## PBANKA_1218200 – T-complex protein 1 subunit epsilon, putative, Plasmodium berghei

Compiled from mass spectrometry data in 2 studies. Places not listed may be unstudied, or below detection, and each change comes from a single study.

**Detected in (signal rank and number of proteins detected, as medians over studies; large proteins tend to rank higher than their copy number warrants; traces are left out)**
zygotes [#92 of 1200 (1 study)]
salivary gland (Anopheles gambiae with Plasmodium berghei) [#1600 of 3000 (1 study)]

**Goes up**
salivary glands of adult female Anopheles gambiae mosquitoes | Plasmodium berghei infection vs uninfected | quantified only in P. berghei infected (n=3)